**PC 14:1_18:0**

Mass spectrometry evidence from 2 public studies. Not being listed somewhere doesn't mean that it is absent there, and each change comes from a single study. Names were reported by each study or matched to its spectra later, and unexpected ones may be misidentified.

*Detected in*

  MCF-7 cells (Homo sapiens) [1 study]
  T-47D cells (Homo sapiens) [1 study]
  A549 cells (Homo sapiens) [1 study]

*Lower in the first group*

  giredestrant plus palbociclib (7 days) vs DMSO [human T-47D breast cancer cells]: 1.6× (n=4)